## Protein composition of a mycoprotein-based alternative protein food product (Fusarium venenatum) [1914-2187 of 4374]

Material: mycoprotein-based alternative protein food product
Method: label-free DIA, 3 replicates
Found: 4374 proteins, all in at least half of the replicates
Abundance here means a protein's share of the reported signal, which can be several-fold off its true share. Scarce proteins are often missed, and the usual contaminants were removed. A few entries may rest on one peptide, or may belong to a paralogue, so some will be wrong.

| gene or accession | name | share (ppm) |
| --- | --- | --- |
| A0A2L2U0I9 | Sec1-like protein | 39 |
| A0A2L2TMS8 | Peptidyl-prolyl cis-trans isomerase | 39 |
| A0A2L2TPS3 | Glutamate--cysteine ligase | 39 |
| A0A2L2T0Z0 | Elongator complex protein 1 | 39 |
| A0A2L2TV27 | Uncharacterized protein | 39 |
| A0A2L2TCB2 | Phytanoyl-CoA dioxygenase | 39 |
| NOP7 | Pescadillo homolog | 38 |
| A0A2L2TJD0 | 3'(2'),5'-bisphosphate nucleotidase | 38 |
| A0A2L2TLL1 | PLCXc domain-containing protein | 38 |
| A0A2L2T4Q0 | DNA replication licensing factor MCM3 | 38 |
| A0A2L2TK79 | Dipeptidyl-peptidase V | 38 |
| A0A2L2TTA7 | 2Fe-2S ferredoxin-type domain-containing protein | 38 |
| A0A2L2TLT5 | Mob1/phocein | 38 |
| A0A2L2T5P8 | GRIP domain-containing protein | 38 |
| A0A2L2T8D0 | D-lactate dehydrogenase | 38 |
| A0A2L2TIJ0 | SURF6 domain-containing protein | 38 |
| A0A2L2TIE4 | Protein FMP25, mitochondrial | 38 |
| A0A2L2SQT8 | Pyrroline-5-carboxylate reductase | 38 |
| A0A2L2TM62 | C2H2-type domain-containing protein | 38 |
| A0A2L2T6G6 | DUF2423 domain-containing protein | 38 |
| A0A2L2SX36 | 4-hydroxy-4-methyl-2-oxoglutarate aldolase | 38 |
| A0A2L2TFF9 | GTP cyclohydrolase II domain-containing protein | 38 |
| A0A2L2SRH6 | Uncharacterized protein | 38 |
| A0A2L2TC19 | Charged multivesicular body protein 5 | 38 |
| A0A2L2TH04 | D-aminoacyl-tRNA deacylase | 38 |
| A0A2L2T9B2 | indoleamine 2,3-dioxygenase | 38 |
| A0A2L2TL40 | Pyridoxamine 5'-phosphate oxidase Alr4036 family FMN-binding domain-containing protein | 38 |
| A0A2L2SZA3 | DUF1932 domain-containing protein | 38 |
| A0A2L2TJR3 | t-SNARE coiled-coil homology domain-containing protein | 38 |
| A0A2L2TI84 | CCAAT-binding factor domain-containing protein | 38 |
| A0A2L2U0M7 | DNA-directed RNA polymerase subunit beta | 38 |
| A0A2L2TT07 | tRNA-dihydrouridine(47) synthase | 38 |
| A0A2L2TEP0 | E3 ubiquitin protein ligase | 38 |
| A0A2L2U343 | Structural maintenance of chromosomes protein | 38 |
| A0A2L2T632 | Protein phosphatase 1 regulatory subunit 22 | 38 |
| A0A2L2U5G0 | Carboxylesterase type B domain-containing protein | 38 |
| A0A2L2U200 | MHD domain-containing protein | 38 |
| A0A2L2TBJ9 | M protein repeat protein | 38 |
| A0A2L2T613 | HMA domain-containing protein | 38 |
| A0A2L2TMC2 | Fructose-bisphosphatase | 37 |
| A0A2L2SSH6 | Aminotransferase class I/classII domain-containing protein | 37 |
| A0A2L2TUD3 | TUG ubiquitin-like domain-containing protein | 37 |
| A0A2L2TV73 | tRNA (adenine(58)-N(1))-methyltransferase non-catalytic subunit TRM6 | 37 |
| A0A2L2T3P0 | Vacuolar protein sorting-associated protein 29 | 37 |
| A0A2L2T7V8 | BAR domain-containing protein | 37 |
| A0A2L2T312 | EF-hand domain-containing protein | 37 |
| A0A2L2T769 | Structural maintenance of chromosomes protein | 37 |
| MDE1 | Methylthioribulose-1-phosphate dehydratase | 37 |
| A0A2L2TID2 | Globin-sensor domain-containing protein | 37 |
| A0A2L2TC49 | Senescence domain-containing protein | 37 |
| A0A2L2T6J5 | PCI domain-containing protein | 37 |
| A0A2L2T9A2 | Histone deacetylase interacting domain-containing protein | 37 |
| A0A2L2SQZ0 | tRNA pseudouridine(55) synthase | 37 |
| A0A2L2TXK3 | Calcineurin-like phosphoesterase domain-containing protein | 37 |
| A0A2L2SPU9 | Structural maintenance of chromosomes protein | 37 |
| A0A2L2TSU2 | Sod_Cu domain-containing protein | 37 |
| A0A2L2SRA0 | Tr-type G domain-containing protein | 37 |
| A0A2L2T008 | General negative regulator of transcription subunit 1 | 37 |
| A0A2L2T7U0 | chitin synthase | 37 |
| A0A2L2SR25 | Queuine tRNA-ribosyltransferase accessory subunit 2 | 37 |
| A0A2L2TIS6 | C2H2-type domain-containing protein | 37 |
| A0A2L2T1W4 | CBM-cenC domain-containing protein | 37 |
| A0A2L2SUI0 | dTMP kinase | 36 |
| A0A2L2TZI0 | HTH myb-type domain-containing protein | 36 |
| A0A2L2U0N9 | RSN1_7TM domain-containing protein | 36 |
| A0A2L2TVB4 | ATP-dependent RNA helicase mtr4 | 36 |
| A0A2L2T9E3 | Pyridoxamine 5'-phosphate oxidase putative domain-containing protein | 36 |
| A0A2L2T5Q2 | AMP deaminase | 36 |
| A0A2L2TBL5 | DHHA2 domain-containing protein | 36 |
| A0A2L2T993 | MIP18 family-like domain-containing protein | 36 |
| A0A2L2TX67 | phenylalanine--tRNA ligase | 36 |
| A0A2L2TIR3 | Nudix hydrolase domain-containing protein | 36 |
| A0A2L2T0U2 | PSP proline-rich domain-containing protein | 36 |
| A0A2L2TG67 | Mitochondrial import inner membrane translocase subunit TIM17 | 36 |
| A0A2L2T6K2 | Guanine nucleotide exchange factor synembryn | 36 |
| A0A2L2STQ4 | V-SNARE coiled-coil homology domain-containing protein | 36 |
| A0A2L2TBL0 | V-type c subunit family protein | 36 |
| SEY1 | Protein SEY1 | 36 |
| A0A2L2TE08 | UBX domain-containing protein | 36 |
| A0A2L2TNC8 | J domain-containing protein | 36 |
| A0A2L2U1U3 | Matrin-type domain-containing protein | 36 |
| A0A2L2TJ23 | Uncharacterized protein | 36 |
| cyn1 | Cyanate hydratase | 36 |
| A0A2L2T5K6 | Uncharacterized protein | 36 |
| A0A2L2TCL9 | Vacuolar protein sorting-associated protein 27 | 36 |
| A0A2L2TXJ0 | Enoyl reductase (ER) domain-containing protein | 36 |
| A0A2L2SUA3 | Translation machinery-associated protein 16 | 36 |
| A0A2L2T6R3 | VHS domain-containing protein | 36 |
| A0A2L2T9F4 | Metallo-beta-lactamase domain-containing protein | 36 |
| A0A2L2T9W5 | Plus3 domain-containing protein | 35 |
| A0A2L2T407 | WW domain-containing protein | 35 |
| A0A2L2T6D6 | ubiquitinyl hydrolase 1 | 35 |
| A0A2L2TJ57 | BING4 C-terminal domain-containing protein | 35 |
| A0A2L2TD32 | MoaB/Mog domain-containing protein | 35 |
| A0A2L2T670 | Actin cytoskeleton-regulatory complex protein SLA1 | 35 |
| A0A2L2T3A4 | Anaphase-promoting complex subunit 4 WD40 domain-containing protein | 35 |
| A0A2L2T3K1 | Protein kinase domain-containing protein | 35 |
| A0A2L2SYS2 | Guanine nucleotide-exchange factor SEC12 | 35 |
| A0A2L2TC34 | Exoribonuclease phosphorolytic domain-containing protein | 35 |
| A0A2L2TG21 | Uncharacterized protein | 35 |
| A0A2L2STD6 | Protein BFR2 | 35 |
| A0A2L2T3H0 | AAA+ ATPase domain-containing protein | 35 |
| A0A2L2TXJ2 | NAD(P)-binding domain-containing protein | 35 |
| A0A2L2T9B6 | Pre-mRNA-splicing factor 18 | 35 |
| A0A2L2TE87 | Peptidase M20 dimerisation domain-containing protein | 35 |
| A0A2L2SQ18 | SBDS family rRNA metabolism protein | 35 |
| A0A2L2TC38 | Histidinol-phosphatase | 35 |
| A0A2L2T130 | RRM domain-containing protein | 35 |
| A0A2L2T266 | THUMP domain-containing protein | 35 |
| A0A2L2T6T4 | GATA-type domain-containing protein | 35 |
| A0A2L2ST09 | Serine/threonine-protein kinase RIO1 | 35 |
| A0A2L2TD35 | MADS-box domain-containing protein | 35 |
| A0A2L2SUN8 | Response regulatory domain-containing protein | 35 |
| A0A2L2TY82 | N-acetyltransferase domain-containing protein | 34 |
| A0A2L2T804 | Uncharacterized protein | 34 |
| A0A2L2T5W6 | Dihydrofolate reductase | 34 |
| A0A2L2T3L1 | HIG1 domain-containing protein | 34 |
| A0A2L2SQR5 | tRNA-dihydrouridine(47) synthase | 34 |
| A0A2L2T9N3 | SRP54-type proteins GTP-binding domain-containing protein | 34 |
| A0A2L2TXJ7 | Enoyl-CoA hydratase | 34 |
| A0A2L2T146 | Fe2OG dioxygenase domain-containing protein | 34 |
| A0A2L2TME5 | Isocitrate lyase | 34 |
| A0A2L2TGQ7 | TRAM domain-containing protein | 34 |
| A0A2L2TD49 | TNT domain-containing protein | 34 |
| A0A2L2TM80 | Vacuolar protein sorting-associated protein 35 | 34 |
| A0A2L2SQQ1 | COP9 signalosome complex subunit 6 | 34 |
| A0A2L2U061 | Demethylmenaquinone methyltransferase family protein | 34 |
| A0A2L2T4R2 | Multiple RNA-binding domain-containing protein 1 | 34 |
| A0A2L2TBC1 | GPN-loop GTPase | 34 |
| A0A2L2TDB6 | Mannosyl-oligosaccharide glucosidase | 34 |
| A0A2L2SWN5 | Utp14 domain-containing protein | 34 |
| A0A2L2T2K5 | Trafficking protein particle complex subunit | 34 |
| A0A2L2TB29 | AB hydrolase-1 domain-containing protein | 34 |
| A0A2L2T7I4 | Ubiquitin carboxyl-terminal hydrolase | 34 |
| A0A2L2TI80 | Ubiquitin fusion degradation protein 1 | 34 |
| A0A2L2TEK7 | DUF1640-domain-containing protein | 34 |
| A0A2L2T131 | Extracellular membrane protein CFEM domain-containing protein | 34 |
| A0A2L2TIK2 | 6-phosphofructo-2-kinase domain-containing protein | 34 |
| A0A2L2SU82 | AB hydrolase-1 domain-containing protein | 34 |
| A0A2L2TQJ7 | EKC/KEOPS complex subunit CGI121 | 34 |
| A0A2L2TAV8 | Fe2OG dioxygenase domain-containing protein | 34 |
| A0A2L2TBX1 | PX domain-containing protein | 34 |
| A0A2L2TAS6 | Methyltransferase type 11 domain-containing protein | 33 |
| A0A2L2TYF5 | Vps72/YL1 C-terminal domain-containing protein | 33 |
| A0A2L2TH93 | PWI domain-containing protein | 33 |
| A0A2L2U3P0 | Uncharacterized protein | 33 |
| A0A2L2U1X8 | CPSF_A domain-containing protein | 33 |
| A0A2L2SQ53 | Tetratricopeptide repeat protein 1 | 33 |
| A0A2L2TGG9 | C-8 sterol isomerase | 33 |
| A0A2L2TWQ9 | Cleft lip and palate transmembrane protein 1 | 33 |
| A0A2L2TNM0 | Myosin motor domain-containing protein | 33 |
| A0A2L2TIM1 | 5_nucleotid_C domain-containing protein | 33 |
| ERB1 | Ribosome biogenesis protein ERB1 | 33 |
| A0A2L2SU86 | AMMECR1 domain-containing protein | 33 |
| A0A2L2SVI8 | Protein kinase domain-containing protein | 33 |
| A0A2L2T6L9 | CN hydrolase domain-containing protein | 33 |
| A0A2L2SRJ4 | Dynamin-type G domain-containing protein | 33 |
| A0A2L2U005 | U3 small nucleolar ribonucleoprotein protein MPP10 | 33 |
| A0A2L2T5Y5 | Ribosomal protein L2 C-terminal domain-containing protein | 33 |
| A0A2L2T2F4 | beta-ketoacyl-[acyl-carrier-protein] synthase I | 33 |
| A0A2L2TN00 | Uncharacterized protein | 33 |
| A0A2L2SXV5 | PX domain-containing protein | 33 |
| A0A2L2TLI4 | Protein kinase domain-containing protein | 33 |
| A0A2L2TYP5 | Uncharacterized protein | 33 |
| A0A2L2SRE8 | FAD-binding PCMH-type domain-containing protein | 33 |
| A0A2L2SSZ8 | CYC8-general repressor of transcription | 33 |
| A0A2L2STQ2 | Putative tRNA (cytidine(32)/guanosine(34)-2'-O)-methyltransferase | 32 |
| A0A2L2T0W0 | SPX domain-containing protein | 32 |
| A0A2L2TSR9 | AMP-binding domain-containing protein | 32 |
| A0A2L2T3Y7 | PCI domain-containing protein | 32 |
| A0A2L2TU26 | NOT2/NOT3/NOT5 C-terminal domain-containing protein | 32 |
| A0A2L2TDF8 | 5'-hydroxyaverantin dehydrogenase | 32 |
| A0A2L2SQI7 | non-specific serine/threonine protein kinase | 32 |
| NBP35 | Cytosolic Fe-S cluster assembly factor NBP35 | 32 |
| A0A935E9G3 | Ribonuclease VapC | 32 |
| A0A2L2SRU3 | Glycosyl hydrolase family 13 catalytic domain-containing protein | 32 |
| A0A2L2TTU1 | Eburicol 14-alpha-demethylase | 32 |
| A0A2L2SR79 | AdoMet-dependent rRNA methyltransferase SPB1 | 32 |
| A0A2L2SSP1 | DNA topoisomerase 2 | 32 |
| A0A2L2TDP2 | Uncharacterized protein | 32 |
| A0A2L2SUB3 | BZIP domain-containing protein | 32 |
| A0A2L2TIM5 | BZIP domain-containing protein | 32 |
| A0A2L2T0T0 | 30S ribosomal protein S13 | 32 |
| A0A2L2TG18 | GOLD domain-containing protein | 32 |
| A0A2L2SVS6 | Nuclease S1 | 32 |
| A0A2L2SRG9 | Uncharacterized protein | 32 |
| A0A2L2T7G0 | non-specific serine/threonine protein kinase | 32 |
| A0A2L2TQY8 | Peptidase M20 dimerisation domain-containing protein | 32 |
| A0A2L2SNX0 | Isochorismatase-like domain-containing protein | 32 |
| A0A2L2TGG3 | Peptide hydrolase | 32 |
| A0A2L2SRG2 | hydroxyacid-oxoacid transhydrogenase | 32 |
| A0A2L2T2W6 | tRNA N6-adenosine threonylcarbamoyltransferase | 31 |
| A0A2L2SX01 | Related to 7alpha-cephem-methoxylase P8 chain | 31 |
| A0A2L2TDL7 | Exosome complex protein | 31 |
| A0A2L2TX64 | Methyltransf_11 domain-containing protein | 31 |
| A0A2L2T4H3 | Endonuclease/exonuclease/phosphatase domain-containing protein | 31 |
| A0A2L2TNG0 | VHS domain-containing protein | 31 |
| A0A2L2U1W5 | CRAL-TRIO domain-containing protein | 31 |
| A0A2L2T4V5 | Dynamin-type G domain-containing protein | 31 |
| A0A2L2STN7 | DNA replication licensing factor MCM5 | 31 |
| A0A2L2U0Z1 | Ribonucleoside-diphosphate reductase small chain | 31 |
| PSD1 | Phosphatidylserine decarboxylase proenzyme 1, mitochondrial | 31 |
| A0A2L2T9H9 | RING-type domain-containing protein | 31 |
| A0A2L2TDK8 | Uncharacterized protein | 31 |
| A0A2L2T8R7 | General negative regulator of transcription subunit | 31 |
| A0A2L2T809 | 4a-hydroxytetrahydrobiopterin dehydratase | 31 |
| A0A2L2U3Y8 | Pyruvate decarboxylase | 31 |
| A0A2L2SS07 | Homeobox domain-containing protein | 31 |
| A0A2L2SXK1 | Major facilitator superfamily (MFS) profile domain-containing protein | 31 |
| A0A2L2U1J3 | Inositol hexakisphosphate and diphosphoinositol-pentakisphosphate kinase | 31 |
| A0A2L2TDV7 | SURP motif domain-containing protein | 31 |
| A0A2L2TLA8 | Gfo/Idh/MocA-like oxidoreductase N-terminal domain-containing protein | 31 |
| A0A2L2SR33 | SWR1-complex protein 3 domain-containing protein | 31 |
| A0A2L2TIW5 | 18S rRNA factor 2 | 31 |
| A0A2L2TET8 | DNA-directed RNA polymerases I, II, and III subunit RPABC3 | 31 |
| A0A2L2TBD3 | Nucleotide-diphospho-sugar transferase domain-containing protein | 31 |
| A0A2L2T0Q0 | tRNA-splicing endonuclease subunit Sen34 | 31 |
| A0A2L2T8Y4 | Holocytochrome c-type synthase | 31 |
| A0A2L2THQ1 | Nucleotide exchange factor SIL1 | 31 |
| A0A2L2TCJ2 | Uncharacterized protein | 31 |
| A0A2L2TL35 | SBDS domain-containing protein | 31 |
| A0A2L2T6J2 | Striatin N-terminal domain-containing protein | 31 |
| A0A2L2T4K1 | Cns1/TTC4 wheel domain-containing protein | 31 |
| A0A2L2TMN2 | Transcription initiation factor TFIID subunit 12 domain-containing protein | 31 |
| A0A2L2TBM0 | AB hydrolase-1 domain-containing protein | 30 |
| A0A2L2TUY4 | MRG domain-containing protein | 30 |
| A0A2L2STV4 | tRNA-dihydrouridine(47) synthase | 30 |
| A0A2L2U2K9 | Mitochondrial thiamine pyrophosphate carrier 1 | 30 |
| A0A2L2TB25 | DUF8035 domain-containing protein | 30 |
| A0A2L2TNM4 | Cation_ATPase_N domain-containing protein | 30 |
| EFM4 | Protein-lysine N-methyltransferase EFM4 | 30 |
| A0A2L2TMP9 | U3 small nucleolar RNA-associated protein 6 | 30 |
| A0A2L2TEG0 | Serine aminopeptidase S33 domain-containing protein | 30 |
| A0A2L2T2H9 | 26S proteasome non-ATPase regulatory subunit 9 | 30 |
| A0A2L2TIK1 | Genetic interactor of prohibitins 3, mitochondrial | 30 |
| A0A2L2T326 | Nuclear pore complex protein | 30 |
| A0A2L2SXZ0 | Nephrocystin 3-like N-terminal domain-containing protein | 30 |
| A0A2L2SR50 | Association with the SNF1 complex (ASC) domain-containing protein | 30 |
| A0A2L2THR3 | Inclusion body clearance protein IML2 | 30 |
| A0A2L2TTG6 | Uncharacterized protein | 30 |
| A0A2L2T4L9 | non-specific serine/threonine protein kinase | 30 |
| A0A2L2TI43 | Nop domain-containing protein | 30 |
| A0A2L2TBI8 | NADH:flavin oxidoreductase/NADH oxidase N-terminal domain-containing protein | 30 |
| A0A2L2TBG1 | Uncharacterized protein | 30 |
| A0A2L2TTI9 | Nucleoprotein TPR/MLP1 domain-containing protein | 30 |
| A0A2L2TGR5 | WD_REPEATS_REGION domain-containing protein | 30 |
| A0A2L2TT28 | RNA polymerase II elongator complex subunit | 30 |
| A0A2L2SYH5 | Signal recognition particle receptor subunit beta | 30 |
| A0A2L2TFB9 | Mitochondrial thiamine pyrophosphate carrier 1 | 30 |
| A0A2L2TM31 | Steroid 5-alpha reductase C-terminal domain-containing protein | 30 |
| A0A2L2TFU2 | HECT-type E3 ubiquitin transferase | 30 |
| A0A2L2U3M5 | Conserved oligomeric Golgi complex subunit 2 | 30 |
| A0A2L2SWV4 | GRIP domain-containing protein | 30 |
| A0A2L2THW3 | Aminoglycoside phosphotransferase domain-containing protein | 30 |
| A0A2L2SNM0 | PDZ GRASP-type domain-containing protein | 30 |
| A0A2L2TBV8 | AB hydrolase-1 domain-containing protein | 30 |
| A0A2L2T3I1 | Nascent polypeptide-associated complex subunit alpha-like UBA domain-containing protein | 30 |
| A0A2L2TIS2 | PolyA_pol domain-containing protein | 30 |
| A0A2L2T002 | PCI domain-containing protein | 30 |
| A0A2L2TIV2 | Spc7 kinetochore protein domain-containing protein | 29 |
| A0A2L2TQ62 | NEDD8-activating enzyme E1 regulatory subunit | 29 |
| A0A2L2SU62 | Knr4/Smi1-like domain-containing protein | 29 |
| A0A6B0X7U9 | Ribonuclease VapC | 29 |
| A0A2L2TNV6 | Uncharacterized protein | 29 |
| A0A2L2TCZ2 | E2 ubiquitin-conjugating enzyme | 29 |
| A0A2L2TSL9 | N-acetyltransferase domain-containing protein | 29 |
| A0A2L2TKP7 | Casein kinase II subunit beta | 29 |
| A0A2L2T9F3 | Uncharacterized protein | 29 |
| A0A2L2T723 | FAD-binding PCMH-type domain-containing protein | 29 |
| A0A2L2SXD3 | Exoribonuclease phosphorolytic domain-containing protein | 29 |
| A0A2L2T1R3 | PUM-HD domain-containing protein | 29 |
| A0A2L2TF40 | NADH dehydrogenase (Ubiquinone) complex I, assembly factor 6 | 29 |
| A0A2L2TKH5 | Helicase ATP-binding domain-containing protein | 29 |
| A0A2L2TBG2 | Phosphotyrosine protein phosphatase I domain-containing protein | 29 |